# PA1658 – Type VI secretion system contractile sheath large subunit, Pseudomonas aeruginosa

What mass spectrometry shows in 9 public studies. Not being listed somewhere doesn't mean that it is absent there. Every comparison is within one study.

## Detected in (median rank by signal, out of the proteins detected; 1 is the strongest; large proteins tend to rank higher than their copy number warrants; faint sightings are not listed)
  cultured cells [#920 of 3300 (7 studies, 370 to 1400)]
  cultured cells (Pseudomonas aeruginosa with Pseudomonas phage WCHPA-P1) [#980 of 3400 (1 study)]
  cultured cells (Pseudomonas aeruginosa with Pseudomonas phage phiKZ) [#1700 of 3300 (1 study)]

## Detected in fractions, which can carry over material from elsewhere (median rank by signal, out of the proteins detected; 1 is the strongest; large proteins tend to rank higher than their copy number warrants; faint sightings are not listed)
  cultured cells, cell surface [#200 of 930 (1 study)]

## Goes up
  Pseudomonas aeruginosa clinical isolate LESB58 grown in cation-adjusted Mueller-Hinton broth; aztreonam (4 h) vs untreated 4 h control: 1.5× (n=4)
  Pseudomonas aeruginosa clinical isolate LESB58 grown in cation-adjusted Mueller-Hinton broth; carbenicillin (4 h) vs untreated 4 h control: 1.8× (n=4)
  Pseudomonas aeruginosa clinical isolate LESB58 grown in cation-adjusted Mueller-Hinton broth; piperacillin (4 h) vs untreated 4 h control: 1.7× (n=4)
  Pseudomonas aeruginosa clinical isolate LESlike1 grown in cation-adjusted Mueller-Hinton broth; carbenicillin (4 h) vs untreated 4 h control: 29× (n=4)

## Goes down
  trypsin-shaved surface proteins of Pseudomonas aeruginosa clinical isolates from cystic fibrosis airways; pan-drug resistant chronic isolates vs antibiotic-sensitive wild-type isolates: 15× (n=7)
  Pseudomonas aeruginosa clinical isolate LESB58 grown in cation-adjusted Mueller-Hinton broth; hydrogen peroxide (2 h) vs untreated 2 h control: 3× (n=4)
  Pseudomonas aeruginosa cultured in LB medium to early stationary phase; oxaborole-resistant mutant 5 vs wild type: 3.4× (n=4)
  Pseudomonas aeruginosa cultured in LB medium to early stationary phase; oxaborole-resistant mutant 7 vs wild type: 4.1× (n=4)
  Pseudomonas aeruginosa cultured in LB medium to early stationary phase; oxaborole-resistant mutant 10 vs wild type: 2.2× (n=4)
  Pseudomonas aeruginosa cultured in LB medium to early stationary phase; oxaborole-resistant mutant 11 vs wild type: 4× (n=4)